TPD52L2 (Tumor protein D54), Homo sapiens (entries 1 to 248 of 1240)

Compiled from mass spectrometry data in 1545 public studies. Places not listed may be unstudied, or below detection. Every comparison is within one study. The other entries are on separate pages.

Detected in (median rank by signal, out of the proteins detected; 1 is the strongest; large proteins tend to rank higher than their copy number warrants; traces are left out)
epithelial cells — #52 of 2900 (1 study)
EA.hy926 cells — #180 of 7900 (2 studies)
CaOV3 cells — #160 of 5000 (1 study)
decidua — #98 of 1900 (1 study)
OVSAHO cells — #160 of 5000 (1 study)
LX-2 cells — #220 of 7300 (2 studies, 97 to 340)
SQ20B cells — #160 of 3200 (1 study)
ABC-1 cells — #170 of 3300 (1 study)
SCC61 cells — #170 of 3300 (1 study)
VL-17A cells — #240 of 6100 (1 study)
synovial fibroblasts — #200 of 4100 (2 studies, 94 to 300)
KURAMOCHI cells — #220 of 5100 (1 study)
BLM cells — #270 of 7700 (1 study)
U-87 MG cells — #270 of 7400 (3 studies, 260 to 380)
ES-2 cells — #230 of 4800 (1 study)
NIH:OVCAR-3 cells — #240 of 4900 (1 study)
SK-MEL-147 cells — #300 of 8000 (1 study)
1321N1 cells — #360 of 11000 (1 study)
NCI-H2030 cells — #270 of 5600 (2 studies, 140 to 400)
HPAF-II cells — #190 of 2700 (3 studies, 160 to 460)
EGI-1 cells — #280 of 5800 (1 study)
AC16 cells — #310 of 6500 (2 studies, 300 to 310)
pancreatic cancer cell lines — #220 of 3500 (1 study)
cartilage chondrocytes — #210 of 3100 (1 study)
JSQ-3 cells — #220 of 3300 (1 study)
T24 cells — #260 of 4400 (4 studies, 93 to 390)
HCC1937 cells — #260 of 4100 (1 study)
SU.86.86 cells — #360 of 7900 (1 study)
DAOY cells — #320 of 5900 (2 studies, 170 to 470)
bone marrow mesenchymal progenitor cells — #250 of 3500 (1 study)
articular chondrocytes — #270 of 4000 (2 studies, 200 to 340)
RERF-LC-KJ cells — #240 of 3300 (1 study)
HUVEC-CS cells — #330 of 5900 (1 study)
HCT-15 cells — #330 of 5900 (2 studies, 48 to 620)
dental pulp stem cells — #290 of 4400 (1 study)
NT2 cells — #340 of 6100 (2 studies, 210 to 470)
lung microvascular endothelial cells — #300 of 4600 (1 study)
cholangiocytes — #390 of 7500 (1 study)
dermal lymphatic endothelial cells — #310 of 4600 (1 study)
PC-3 cells — #350 of 5800 (10 studies, middle half 310 to 590)
podocytes — #230 of 2700 (2 studies, 210 to 260)
circulating osteoprogenitor cells — #240 of 2900 (1 study)
OVCAR-3 cells — #400 of 7300 (3 studies, 140 to 1800)
lentoid bodies — #440 of 8700 (1 study)
SUIT-2.028 cells — #200 of 1700 (1 study)
inner foreskin — #110 of 580 (1 study)
colon cancer cells — #380 of 6100 (1 study)
menstrual blood-derived mesenchymal stem cells — #170 of 1300 (1 study)
A375R cells — #360 of 5600 (1 study)
osteoblasts — #410 of 7100 (1 study)
coronary artery smooth muscle cells — #290 of 3600 (2 studies, 220 to 370)
bone marrow mesenchymal stromal cells — #340 of 4800 (2 studies, 330 to 350)
HGEK-16 gingival keratinocytes (Homo sapiens with Aggregatibacter aphrophilus) — #290 of 3300 (1 study)
EBC-1 cells — #350 of 5000 (2 studies, 140 to 570)
JHOC-5 cells — #420 of 6900 (2 studies, 210 to 620)
melanoma tumor — #260 of 2700 (1 study)
SW1990 cells — #420 of 7000 (1 study)
low-grade serous ovarian carcinoma cell lines — #380 of 5500 (1 study)
epidermis of skin equivalent — #310 of 3700 (1 study)
telencephalic organoids — #390 of 5900 (1 study)
RCC4 cells — #410 of 6300 (1 study)
KYSE-270 cells — #470 of 8300 (1 study)
middle temporal gyrus — #300 of 3200 (1 study)
hepatic progenitor cells — #300 of 3400 (1 study)
cardiac endothelial cells — #480 of 8400 (1 study)
MDA-MB-436 cells — #210 of 1600 (1 study)
luminal progenitor cells — #400 of 5800 (1 study)
N/TERT keratinocytes — #360 of 4700 (1 study)
chorionic villus — #140 of 680 (1 study)
liver endothelial cells — #480 of 8400 (1 study)
143B cells — #350 of 4500 (1 study)
HGEK-16 gingival keratinocytes (Homo sapiens with Aggregatibacter actinomycetemcomitans) — #300 of 3300 (1 study)
LS1034 cells — #470 of 7900 (1 study)
outer foreskin — #130 of 600 (1 study)
mobilized peripheral blood CD34+ cells — #480 of 8300 (1 study)
HMC3 cells — #480 of 8100 (2 studies, 310 to 640)
dermal microvascular endothelial cells — #430 of 6700 (2 studies, 200 to 660)
GAMG cells — #440 of 7000 (2 studies, 390 to 500)
LPS141 cells — #430 of 6600 (1 study)
sensorimotor cortex — #300 of 3200 (1 study)
A431 cells — #420 of 6200 (4 studies, 280 to 1300)
SK-OV-3 cells — #310 of 3400 (6 studies, 58 to 640)
microglia — #460 of 7200 (1 study)
A2780 cells — #420 of 6100 (4 studies, 250 to 490)
PANC-1 and stellate cell co-culture — #250 of 2200 (1 study)
OCI cells — #290 of 2900 (1 study)
DU145 cells — #430 of 6200 (2 studies, 330 to 530)
coronary artery endothelial cells — #340 of 3900 (4 studies, 190 to 740)
SK-N-SH cells (Homo sapiens with West Nile virus) — #310 of 3200 (1 study)
Caco-2 cells — #370 of 4500 (7 studies, 260 to 620)
SK-MEL-2 cells — #450 of 6600 (1 study)
A1847 cells — #360 of 4400 (1 study)
SK-N-SH cells (Homo sapiens with Japanese encephalitis virus) — #310 of 3200 (1 study)
buccal epithelial cells — #120 of 440 (1 study)
HT-29 cells — #470 of 7100 (6 studies, 360 to 890)
SK-N-SH cells — #320 of 3300 (1 study)
kidney endothelial cells — #510 of 8500 (1 study)
lung endothelial cells — #520 of 8500 (1 study)
OVCAR-8 cells — #440 of 6000 (3 studies, 380 to 1500)
blood outgrowth endothelial cells — #510 of 8300 (1 study)
MCF7 cells — #360 of 4200 (37 studies, middle half 270 to 720)
BeWo b30 cells — #360 of 4000 (1 study)
liver sinusoidal endothelial cells — #470 of 6800 (1 study)
gingival fibroblasts (Homo sapiens with Human alphaherpesvirus 1) — #410 of 5200 (1 study)
MCF7 and T47D cells — #490 of 7400 (1 study)
leukemic stem/progenitor cells — #510 of 7800 (1 study)
olfactory neuroepithelial cells — #320 of 2900 (1 study)
HBEC3-KT cells — #400 of 4600 (1 study)
H4 neuroglioma cells — #350 of 3500 (1 study)
HGEK-16 gingival keratinocytes (Homo sapiens with Aggregatibacter aphrophilus with Aggregatibacter actinomycetemcomitans) — #340 of 3300 (1 study)
AsPC-1 cells — #370 of 4000 (3 studies, 230 to 400)
endothelial colony forming cells — #540 of 8300 (1 study)
giant cell tumor of bone cells — #500 of 7000 (1 study)
spleen — #340 of 3200 (1 study)
SNU-387 cells — #480 of 6300 (2 studies, 420 to 540)
iPSC-derived midbrain dopaminergic neurons — #500 of 6800 (2 studies, 470 to 530)
HCA2 fibroblasts — #270 of 2000 (1 study)
SKOV3-IP1 cells — #480 of 6300 (1 study)
COR-L24 cells — #560 of 8500 (1 study)
adipose-derived stem cells — #340 of 3100 (1 study)
2-cell embryo — #480 of 6100 (1 study)
SK-BR-3 cells — #460 of 5600 (3 studies, 190 to 1800)
THP-1 macrophages — #390 of 4000 (10 studies, middle half 370 to 480)
hCMEC/D3 cells — #460 of 5500 (2 studies, 200 to 720)
hTERT RPE-1 cells — #520 of 7100 (3 studies, 290 to 680)
HGEK-16 gingival keratinocytes — #340 of 3100 (1 study)
IMR-90 cells — #540 of 7500 (1 study)
H1299 cells — #530 of 7300 (3 studies, 190 to 690)
BT40 cells — #430 of 4600 (1 study)
C3A cells — #370 of 3400 (1 study)
platelets — #380 of 3500 (5 studies, 180 to 660)
Calu-3 cells (Homo sapiens with Severe acute respiratory syndrome coronavirus 2) — #550 of 7400 (4 studies, 210 to 1200)
IGROV1 cells — #460 of 5200 (1 study)
brain endothelial cells — #590 of 8500 (1 study)
C-28/I2 cells — #400 of 3800 (1 study)
stem cell-derived islets — #440 of 4700 (1 study)
Caki-1 cells — #300 of 2200 (3 studies, 69 to 660)
pancreatic cancer cells — #510 of 6300 (3 studies, 110 to 1600)
infrarenal aorta — #320 of 2300 (1 study)
Calu-3 cells — #570 of 7400 (2 studies, 200 to 950)
iPSC-derived endothelial cells — #550 of 6700 (1 study)
PNT1A cells — #480 of 5300 (1 study)
Patu-T cells — #350 of 2800 (1 study)
HepG2 cells — #510 of 5800 (21 studies, middle half 360 to 680)
CD34+ hematopoietic stem/progenitor cells — #560 of 7000 (1 study)
NCH82 cells — #350 of 2600 (1 study)
BJ-5ta cells — #550 of 6400 (1 study)
NCI-H292 cells — #310 of 2000 (1 study)
Panc-1 cells — #500 of 5300 (7 studies, 270 to 740)
H441 cells — #600 of 7600 (3 studies, 280 to 1200)
germinal vesicle oocytes — #540 of 6000 (1 study)
hepatocyte-like cells — #400 of 3300 (1 study)
NCI-H23 cells — #520 of 5400 (2 studies, 450 to 580)
HMEC-1 cells — #410 of 3300 (1 study)
synovial membrane — #590 of 7000 (1 study)
tumor interstitial fluid — #330 of 2200 (1 study)
MDA-MB-231 cells — #450 of 4100 (40 studies, middle half 290 to 720)
Capan-2 cells — #350 of 2400 (3 studies, 340 to 510)
SNU-C5 cells (Homo sapiens with Escherichia coli) — #680 of 9100 (1 study)
endometrial stromal cells — #250 of 1300 (1 study)
adrenal medulla — #350 of 2400 (1 study)
Hs 578T cells — #530 of 5600 (2 studies, 530 to 540)
SW480 and SW620 cells — #430 of 3700 (1 study)
HCT116 cells — #510 of 5100 (34 studies, middle half 380 to 630)
Huh7 cells — #590 of 6900 (13 studies, middle half 540 to 890)
HFF-1 cells — #490 of 4700 (4 studies, 430 to 560)
Flp-In 293 cells — #630 of 7700 (1 study)
OE33 cells — #490 of 4600 (2 studies, 480 to 500)
liver metastasis — #610 of 7000 (1 study)
SNU-C5 cells — #650 of 8000 (1 study)
PL-21 cells — #550 of 5700 (1 study)
HUVEC — #570 of 6000 (7 studies, 300 to 640)
PSN1 cells — #690 of 8900 (1 study)
Panc 10.05 cells — #540 of 5500 (1 study)
iPSC-derived retinal pigment epithelium — #640 of 7600 (1 study)
HMy2.C1R cells — #650 of 7700 (1 study)
Caco-2 cells (Homo sapiens with Severe acute respiratory syndrome coronavirus 2) — #520 of 5100 (4 studies, 290 to 670)
lymphoma cell lines — #700 of 9100 (1 study)
colorectal cancer organoids — #580 of 6200 (3 studies, 300 to 880)
SUM159PT cells — #550 of 5600 (6 studies, 330 to 1900)
cultured cancer cells — #680 of 8300 (1 study)
triple-negative breast cancer cells — #360 of 2300 (1 study)
hepatic stellate cells — #600 of 6400 (1 study)
myoblasts (Homo sapiens with Zika virus) — #430 of 3300 (1 study)
bile duct — #510 of 4600 (1 study)
trophoblast stem cells — #550 of 5200 (2 studies, 400 to 690)
pancreatic ductal adenocarcinoma cells — #290 of 1400 (1 study)
aortic valve — #470 of 3800 (1 study)
H292 cells — #310 of 1700 (1 study)
neutrophils — #410 of 2900 (5 studies, 140 to 1300)
A375 cells — #580 of 5600 (16 studies, middle half 400 to 820)
bone marrow stromal cells — #410 of 2800 (2 studies, 190 to 630)
H1975 cells — #420 of 3000 (1 study)
NB4 cells — #540 of 4900 (2 studies, 440 to 640)
MD55A3 cells — #670 of 7700 (1 study)
skin fibroblasts — #490 of 4100 (9 studies, middle half 340 to 520)
HFF-1 cells (Homo sapiens with Human betaherpesvirus 5) — #550 of 5100 (1 study)
foreskin fibroblasts — #420 of 3000 (3 studies, 390 to 470)
cultured adipocytes — #600 of 6000 (1 study)
femoral artery — #470 of 3600 (1 study)
skin organoid epidermis — #660 of 7100 (1 study)
SF188 cells — #410 of 2800 (1 study)
limbal epithelial stem cells — #500 of 4100 (1 study)
MOLM-13 cells — #550 of 4800 (4 studies, 160 to 880)
testicular peritubular cells — #400 of 2600 (2 studies, 320 to 480)
naive pluripotent stem cells — #520 of 4300 (1 study)
RKO cells — #580 of 5200 (9 studies, middle half 460 to 590)
SW480 cells — #640 of 6500 (9 studies, middle half 540 to 730)
uterine fluid — #400 of 2400 (1 study)
451Lu cells — #500 of 4000 (1 study)
HEK293 Flp-In cells — #740 of 8400 (1 study)
SiHa cells (Homo sapiens with Human papillomavirus type 16) — #500 of 3900 (1 study)
imBMEP-A cells — #480 of 3500 (1 study)
MRC-5 cells — #480 of 3500 (3 studies, 390 to 1100)
breast cell lines — #390 of 2300 (1 study)
A431/CCKBR cells — #480 of 3500 (1 study)
U251 cells — #600 of 5400 (3 studies, 590 to 750)
cancer-associated fibroblasts — #670 of 6700 (2 studies, 440 to 900)
Mono-Mac-6 cells — #630 of 6000 (1 study)
glomeruli — #510 of 3800 (2 studies, 470 to 550)
LS180 cells — #860 of 11000 (1 study)
Merkel cell carcinoma xenograft tumor (Homo sapiens with Mus musculus) — #850 of 11000 (1 study)
HEK293A cells — #550 of 4400 (1 study)
meningioma — #300 of 1300 (2 studies, 75 to 520)
aortic endothelial cells — #650 of 6100 (2 studies, 540 to 760)
786-O cells — #340 of 1600 (3 studies, 330 to 630)
monocyte-derived macrophages — #520 of 3900 (10 studies, middle half 460 to 810)
MDA-MB-468 cells — #630 of 5600 (5 studies, 540 to 2000)
skin-derived mast cells — #540 of 4100 (1 study)
intestine — #390 of 2200 (1 study)
ovarian tumor — #730 of 7300 (3 studies, 500 to 760)
head and neck squamous cell carcinoma tumor — #820 of 9200 (1 study)
HPNE cells — #600 of 4900 (1 study)
T47D cells — #560 of 4300 (8 studies, middle half 390 to 970)
AC16 cells (Homo sapiens with Severe acute respiratory syndrome coronavirus 2) — #570 of 4400 (1 study)
MEG-01 cells — #740 of 7300 (2 studies, 620 to 850)
iPSC-derived myoblasts — #650 of 5700 (1 study)
ChiPS4 cells — #540 of 3900 (1 study)
Hs 766T cells — #420 of 2400 (2 studies, 410 to 440)
MM6 cells — #670 of 5900 (1 study)
monocytes — #470 of 2900 (4 studies, 320 to 1100)
colon submucosa/wall — #480 of 3000 (1 study)
meibomian gland carcinoma cells — #530 of 3800 (1 study)
WaGa cells (Homo sapiens with Merkel cell polyomavirus) — #560 of 4200 (1 study)
dermal fibroblasts — #640 of 5300 (10 studies, middle half 390 to 750)
LN-18 cells — #420 of 2300 (1 study)
trophectoderm stem cells — #480 of 3000 (1 study)
KM12C cells — #730 of 6800 (1 study)